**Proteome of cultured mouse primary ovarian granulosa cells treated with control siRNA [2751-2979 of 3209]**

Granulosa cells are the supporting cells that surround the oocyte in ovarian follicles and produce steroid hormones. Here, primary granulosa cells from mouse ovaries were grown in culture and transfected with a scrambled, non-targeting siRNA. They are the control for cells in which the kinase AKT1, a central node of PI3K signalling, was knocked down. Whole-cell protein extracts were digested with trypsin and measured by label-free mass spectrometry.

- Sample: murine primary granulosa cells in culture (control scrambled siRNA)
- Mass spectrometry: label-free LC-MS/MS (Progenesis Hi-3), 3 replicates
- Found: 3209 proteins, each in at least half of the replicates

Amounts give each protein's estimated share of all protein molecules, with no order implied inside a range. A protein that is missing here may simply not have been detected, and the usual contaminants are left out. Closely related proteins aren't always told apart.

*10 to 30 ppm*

| gene name | protein id | description |
| --- | --- | --- |
| Aaas | P58742 | Aladin |
| Aak1 | Q3UHJ0 | AP2-associated protein kinase 1 |
| Aatf | Q9JKX4 | Protein AATF |
| Abcf3 | Q8K268 | ATP-binding cassette sub-family F member 3 |
| Abhd2 | Q9QXM0 | Monoacylglycerol lipase ABHD2 |
| Abhd6 | Q8R2Y0 | Monoacylglycerol lipase ABHD6 |
| Acot8 | P58137 | Acyl-coenzyme A thioesterase 8 |
| Acsl5 | Q8JZR0 | Long-chain-fatty-acid--CoA ligase 5 |
| Adck1 | Q9D0L4 | AarF domain-containing protein kinase 1 |
| Adck5 | Q80V03 | Uncharacterized aarF domain-containing protein kinase 5 |
| Afdn | Q9QZQ1 | Afadin |
| Ahsa2 | Q8N9S3 | Activator of 90 kDa heat shock protein ATPase homolog 2 |
| Aldh1l1 | Q8R0Y6 | Cytosolic 10-formyltetrahydrofolate dehydrogenase |
| Anapc1 | P53995 | Anaphase-promoting complex subunit 1 |
| Anpep | P97449 | Aminopeptidase N |
| Ap3m1 | Q9JKC8 | AP-3 complex subunit mu-1 |
| Apbb1ip | Q8R5A3 | Amyloid beta A4 precursor protein-binding family B member 1-interacting protein |
| Appl1 | Q8K3H0 | DCC-interacting protein 13-alpha |
| Arhgap17 | Q3UIA2 | Rho GTPase-activating protein 17 |
| Arhgef7 | Q9ES28 | Rho guanine nucleotide exchange factor 7 |
| Armc10 | Q9D0L7 | Armadillo repeat-containing protein 10 |
| Armc8 | Q9DBR3 | Armadillo repeat-containing protein 8 |
| Arpc1a | Q9R0Q6 | Actin-related protein 2/3 complex subunit 1A |
| As3mt | Q91WU5 | Arsenite methyltransferase |
| Atg7 | Q9D906 | Ubiquitin-like modifier-activating enzyme ATG7 |
| Atp2b4 | Q6Q477 | Plasma membrane calcium-transporting ATPase 4 |
| Atp6ap1 | Q9R1Q9 | V-type proton ATPase subunit S1 |
| B3galt6 | Q91Z92 | Beta-1,3-galactosyltransferase 6 |
| Bckdha | P50136 | 2-oxoisovalerate dehydrogenase subunit alpha, mitochondrial |
| Bet1l | O35153 | BET1-like protein |
| Bola1 | Q9D8S9 | BolA-like protein 1 |
| Camkk2 | Q8C078 | Calcium/calmodulin-dependent protein kinase kinase 2 |
| Cc2d1a | Q8K1A6 | Coiled-coil and C2 domain-containing protein 1A |
| Ccdc6 | D3YZP9 | Coiled-coil domain-containing protein 6 |
| Cdc23 | Q8BGZ4 | Cell division cycle protein 23 homolog |
| Cdc73 | Q8JZM7 | Parafibromin |
| Cdkn1b | P46414 | Cyclin-dependent kinase inhibitor 1B |
| Cebpz | P53569 | CCAAT/enhancer-binding protein zeta |
| Clip1 | Q922J3 | CAP-Gly domain-containing linker protein 1 |
| Cmas | Q99KK2 | N-acylneuraminate cytidylyltransferase |
| Cmtr1 | Q9DBC3 | Cap-specific mRNA (nucleoside-2'-O-)-methyltransferase 1 |
| Coasy | Q9DBL7 | Bifunctional coenzyme A synthase |
| Cobll1 | Q3UMF0 | Cordon-bleu protein-like 1 |
| Cog2 | Q921L5 | Conserved oligomeric Golgi complex subunit 2 |
| Commd1 | Q8K4M5 | COMM domain-containing protein 1 |
| Commd5 | Q8R395 | COMM domain-containing protein 5 |
| Cpsf3 | Q9QXK7 | Cleavage and polyadenylation specificity factor subunit 3 |
| Csk | P41241 | Tyrosine-protein kinase CSK |
| Cux1 | P70403 | Protein CASP |
| Dcaf1 | Q80TR8 | DDB1- and CUL4-associated factor 1 |
| Dctn6 | Q9WUB4 | Dynactin subunit 6 |
| Dhtkd1 | A2ATU0 | 2-oxoadipate dehydrogenase complex component E1 |
| Dhx29 | Q6PGC1 | ATP-dependent RNA helicase DHX29 |
| Dicer1/Nppb/Dop1b/… | Q8R418 | Endoribonuclease Dicer |
| Dnaja4 | Q9JMC3 | DnaJ homolog subfamily A member 4 |
| Dnajb2 | Q9QYI5 | DnaJ homolog subfamily B member 2 |
| Dnmt1 | P13864 | DNA (cytosine-5)-methyltransferase 1 |
| Dnmt3a | O88508 | DNA (cytosine-5)-methyltransferase 3A |
| Dok1 | P97465 | Docking protein 1 |
| Dpysl4 | O35098 | Dihydropyrimidinase-related protein 4 |
| Eea1 | Q8BL66 | Early endosome antigen 1 |
| Elmod2 | Q8BGF6 | ELMO domain-containing protein 2 |
| Elp2 | Q91WG4 | Elongator complex protein 2 |
| Eml4 | Q3UMY5 | Echinoderm microtubule-associated protein-like 4 |
| Epn1 | Q80VP1 | Epsin-1 |
| Erlec1 | Q8VEH8 | Endoplasmic reticulum lectin 1 |
| Ethe1 | Q9DCM0 | Persulfide dioxygenase ETHE1, mitochondrial |
| Eya3 | P97480 | Protein phosphatase EYA3 |
| Fahd2a | Q3TC72 | Oxaloacetate tautomerase Fahd2a, mitochondrial |
| Fam114a1 | Q9D281 | Protein Noxp20 |
| Fam114a2 | Q8VE88 | Protein FAM114A2 |
| Fbxo6 | Q9QZN4 | F-box only protein 6 |
| Gapvd1 | Q6PAR5 | GTPase-activating protein and VPS9 domain-containing protein 1 |
| Gas6 | Q61592 | Growth arrest-specific protein 6 |
| Gcc2 | Q8CHG3 | GRIP and coiled-coil domain-containing protein 2 |
| Gla | P51569 | Alpha-galactosidase A |
| Gnl1 | P36916 | Guanine nucleotide-binding protein-like 1 |
| Gnl2 | Q99LH1 | Nucleolar GTP-binding protein 2 |
| Golga5 | Q9QYE6 | Golgin subfamily A member 5 |
| Golim4 | Q8BXA1 | Golgi integral membrane protein 4 |
| Grsf1 | Q8C5Q4 | G-rich sequence factor 1 |
| Gtf2e1 | Q9D0D5 | General transcription factor IIE subunit 1 |
| Gtf2f2 | Q8R0A0 | General transcription factor IIF subunit 2 |
| Hectd3 | Q3U487 | E3 ubiquitin-protein ligase HECTD3 |
| Hexim1 | Q8R409 | Protein HEXIM1 |
| Hs1bp3 | Q3TC93 | HCLS1-binding protein 3 |
| Hspbp1 | Q99P31 | Hsp70-binding protein 1 |
| Ifitm3 | Q9CQW9 | Interferon-induced transmembrane protein 3 |
| Igsf3 | Q6ZQA6 | Immunoglobulin superfamily member 3 |
| Inpp1 | P49442 | Inositol polyphosphate 1-phosphatase |
| Inpp5f | Q8CDA1 | Phosphatidylinositide phosphatase SAC2 |
| Ints9 | Q8K114 | Integrator complex subunit 9 |
| Kdelr3 | Q8R1L4 | ER lumen protein-retaining receptor 3 |
| Kif3b | Q61771 | Kinesin-like protein KIF3B |
| Kifbp | Q6ZPU9 | KIF-binding protein |
| Lbh | Q9CX60 | Protein LBH |
| Ldlrap1 | Q8C142 | Low density lipoprotein receptor adapter protein 1 |
| Limd1 | Q9QXD8 | LIM domain-containing protein 1 |
| Lipa | Q9Z0M5 | Lysosomal acid lipase/cholesteryl ester hydrolase |
| Lmod1 | Q8BVA4 | Leiomodin-1 |
| Lnpk | Q7TQ95 | Endoplasmic reticulum junction formation protein lunapark |
| Lpcat2 | Q8BYI6 | Lysophosphatidylcholine acyltransferase 2 |
| Lpl | P11152 | Lipoprotein lipase |
| Lsr | Q99KG5 | Lipolysis-stimulated lipoprotein receptor |
| Map7d1 | A2AJI0 | MAP7 domain-containing protein 1 |
| Marchf5 | Q3KNM2 | E3 ubiquitin-protein ligase MARCHF5 |
| Mcl1 | P97287 | Induced myeloid leukemia cell differentiation protein Mcl-1 homolog |
| Mfap1 | Q9CQU1 | Microfibrillar-associated protein 1 |
| Mgat1 | P27808 | Alpha-1,3-mannosyl-glycoprotein 2-beta-N-acetylglucosaminyltransferase |
| Minpp1 | Q9Z2L6 | Multiple inositol polyphosphate phosphatase 1 |
| Morf4l1 | P60762 | Mortality factor 4-like protein 1 |
| Mospd2 | Q9CWP6 | Motile sperm domain-containing protein 2 |
| Mrc2 | Q64449 | C-type mannose receptor 2 |
| Mrpl21 | Q9D1N9 | Large ribosomal subunit protein bL21m |
| Mrpl24 | Q9CQ06 | Large ribosomal subunit protein uL24m |
| Mrpl44 | Q9CY73 | Large ribosomal subunit protein mL44 |
| Mrpl45 | Q9D0Q7 | Large ribosomal subunit protein mL45 |
| Mrps10 | Q80ZK0 | Small ribosomal subunit protein uS10m |
| Mrps21 | P58059 | Small ribosomal subunit protein bS21m |
| Mrps34 | Q9JIK9 | Small ribosomal subunit protein mS34 |
| Mrps35 | Q8BJZ4 | Small ribosomal subunit protein mS35 |
| Mxra7 | Q9CZH7 | Matrix-remodeling-associated protein 7 |
| Myh14 | Q6URW6 | Myosin-14 |
| Nck1 | Q99M51 | SH2/SH3 adapter protein Nck1 |
| Ndufaf4 | Q9D1H6 | NADH dehydrogenase [ubiquinone] 1 alpha subcomplex assembly factor 4 |
| Ndufs5 | Q99LY9 | NADH dehydrogenase [ubiquinone] iron-sulfur protein 5 |
| Nexn | Q7TPW1 | Nexilin |
| Nipsnap2 | O55126 | Protein NipSnap homolog 2 |
| Noc4l | Q8BHY2 | Nucleolar complex protein 4 homolog |
| Nol9 | Q3TZX8 | Polynucleotide 5'-hydroxyl-kinase NOL9 |
| Nt5c3a | Q9D020 | Cytosolic 5'-nucleotidase 3A |
| Nudt16l1 | Q8VHN8 | Tudor-interacting repair regulator protein |
| Nudt9 | Q8BVU5 | ADP-ribose pyrophosphatase, mitochondrial |
| Otud4 | B2RRE7 | OTU domain-containing protein 4 |
| Pacs1 | Q8K212 | Phosphofurin acidic cluster sorting protein 1 |
| Pcyt2 | Q922E4 | Ethanolamine-phosphate cytidylyltransferase |
| Pds5a | Q6A026 | Sister chromatid cohesion protein PDS5 homolog A |
| Pdxk | Q8K183 | Pyridoxal kinase |
| Pi4k2a | Q2TBE6 | Phosphatidylinositol 4-kinase type 2-alpha |
| Pip4k2b | Q80XI4 | Phosphatidylinositol 5-phosphate 4-kinase type-2 beta |
| Pkn2 | Q8BWW9 | Serine/threonine-protein kinase N2 |
| Pml | Q60953 | Protein PML |
| Pnpo | Q91XF0 | Pyridoxine-5'-phosphate oxidase |
| Polr1b | P70700 | DNA-directed RNA polymerase I subunit RPA2 |
| Polr2d | Q9D7M8 | DNA-directed RNA polymerase II subunit RPB4 |
| Ppox | P51175 | Protoporphyrinogen oxidase |
| Ppp1r12b | Q8BG95 | Protein phosphatase 1 regulatory subunit 12B |
| Ppp4r3b | Q922R5 | Serine/threonine-protein phosphatase 4 regulatory subunit 3B |
| Ppp6r1 | Q7TSI3 | Serine/threonine-protein phosphatase 6 regulatory subunit 1 |
| Preb | Q9WUQ2 | Guanine nucleotide-exchange factor SEC12 |
| Prkra | Q9WTX2 | Interferon-inducible double-stranded RNA-dependent protein kinase activator A |
| Psme4 | Q5SSW2 | Proteasome activator complex subunit 4 |
| Ptbp3 | Q8BHD7 | Polypyrimidine tract-binding protein 3 |
| Pter | Q60866 | N-acetyltaurine hydrolase |
| Pus1 | Q9WU56 | Pseudouridylate synthase 1 homolog |
| Pygm | Q9WUB3 | Glycogen phosphorylase, muscle form |
| Q6PIU9 | Q6PIU9 | Uncharacterized protein FLJ45252 homolog |
| Q9D7E4 | Q9D7E4 | UPF0449 protein C19orf25 homolog |
| Qpctl | Q8BH73 | Glutaminyl-peptide cyclotransferase-like protein |
| Rab3a | P63011 | Ras-related protein Rab-3A |
| Rab9a | Q9R0M6 | Ras-related protein Rab-9A |
| Rabggtb | P53612 | Geranylgeranyl transferase type-2 subunit beta |
| Rbm10 | Q99KG3 | RNA-binding protein 10 |
| Rbm22 | Q8BHS3 | Pre-mRNA-splicing factor RBM22 |
| Rbm7 | Q9CQT2 | RNA-binding protein 7 |
| Rela | Q04207 | Transcription factor p65 |
| Rpa3 | Q9CQ71 | Replication protein A 14 kDa subunit |
| Rrp9 | Q91WM3 | U3 small nucleolar RNA-interacting protein 2 |
| Selenos | Q9BCZ4 | Selenoprotein S |
| Setd3 | Q91WC0 | Actin-histidine N-methyltransferase |
| Setd7 | Q8VHL1 | Histone-lysine N-methyltransferase SETD7 |
| Sirt2 | Q8VDQ8 | NAD-dependent protein deacetylase sirtuin-2 |
| Slc16a3 | P57787 | Monocarboxylate transporter 4 |
| Slk | O54988 | STE20-like serine/threonine-protein kinase |
| Sltm | Q8CH25 | SAFB-like transcription modulator |
| Smad3 | Q8BUN5 | Mothers against decapentaplegic homolog 3 |
| Smarcd3 | Q6P9Z1 | SWI/SNF-related matrix-associated actin-dependent regulator of chromatin subfamily D member 3 |
| Snapin | Q9Z266 | SNARE-associated protein Snapin |
| Snx27 | Q3UHD6 | Sorting nexin-27 |
| Snx7 | Q9CY18 | Sorting nexin-7 |
| Sorbs1 | Q62417 | Sorbin and SH3 domain-containing protein 1 |
| Spast | Q9QYY8 | Spastin |
| Spats2 | Q8K1N4 | Spermatogenesis-associated serine-rich protein 2 |
| Sqor | Q9R112 | Sulfide:quinone oxidoreductase, mitochondrial |
| Steap1 | Q9CWR7 | STEAP1 protein |
| Stk24 | Q99KH8 | Serine/threonine-protein kinase 24 |
| Strn4 | P58404 | Striatin-4 |
| Sts | P50427 | Steryl-sulfatase |
| Swi5 | Q8K3D3 | DNA repair protein SWI5 homolog |
| Tanc1 | Q0VGY8 | Protein TANC1 |
| Tbce | Q8CIV8 | Tubulin-specific chaperone E |
| Tbl3 | Q8C4J7 | Transducin beta-like protein 3 |
| Tex10 | Q3URQ0 | Testis-expressed protein 10 |
| Thoc5 | Q8BKT7 | THO complex subunit 5 homolog |
| Thoc6 | Q5U4D9 | THO complex subunit 6 homolog |
| Tigar | Q8BZA9 | Fructose-2,6-bisphosphatase TIGAR |
| Timmdc1 | Q8BUY5 | Complex I assembly factor TIMMDC1, mitochondrial |
| Tkfc | Q8VC30 | Triokinase/FMN cyclase |
| Tmbim6 | Q9D2C7 | Bax inhibitor 1 |
| Tmem263 | Q9DAM7 | Transmembrane protein 263 |
| Tmem63b | Q3TWI9 | Mechanosensitive cation channel TMEM63B |
| Tnc | Q80YX1 | Tenascin |
| Tns3 | Q5SSZ5 | Tensin-3 |
| Tom1l1 | Q923U0 | TOM1-like protein 1 |
| Tor1aip2 | Q8BYU6 | Torsin-1A-interacting protein 2 |
| Tpk1 | Q9R0M5 | Thiamine pyrophosphokinase 1 |
| Trappc12 | Q8K2L8 | Trafficking protein particle complex subunit 12 |
| Trip10 | Q8CJ53 | Cdc42-interacting protein 4 |
| Trmt5 | Q9D0C4 | tRNA (guanine(37)-N(1))-methyltransferase |
| Tubgcp2 | Q921G8 | Gamma-tubulin complex component 2 |
| Tubgcp4 | Q9D4F8 | Gamma-tubulin complex component 4 |
| Tyms | P07607 | Thymidylate synthase |
| Ubr5 | Q80TP3 | E3 ubiquitin-protein ligase UBR5 |
| Ugt1a7 | Q6ZQM8 | UDP-glucuronosyltransferase 1A7 |
| Vps45 | P97390 | Vacuolar protein sorting-associated protein 45 |
| Washc5 | Q8C2E7 | WASH complex subunit 5 |
| Wdr26 | Q8C6G8 | WD repeat-containing protein 26 |
| Wdr37 | Q8CBE3 | WD repeat-containing protein 37 |
| Zfr | O88532 | Zinc finger RNA-binding protein |
| Znf326 | O88291 | DBIRD complex subunit ZNF326 |
| Zng1 | Q8VEH6 | Zinc-regulated GTPase metalloprotein activator 1 |
| Zzef1 | Q5SSH7 | Zinc finger ZZ-type and EF-hand domain-containing protein 1 |

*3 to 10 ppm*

| symbol | accession | description |
| --- | --- | --- |
| Abhd4 | Q8VD66 | (Lyso)-N-acylphosphatidylethanolamine lipase |
| Fam98a | Q3TJZ6 | Protein FAM98A |
| Fech | P22315 | Ferrochelatase, mitochondrial |
| Hspa12a | Q8K0U4 | Heat shock 70 kDa protein 12A |
| Mtr | A6H5Y3 | Methionine synthase |
| Smyd5 | Q3TYX3 | Protein-lysine N-trimethyltransferase SMYD5 |
| Tbc1d23 | Q8K0F1 | TBC1 domain family member 23 |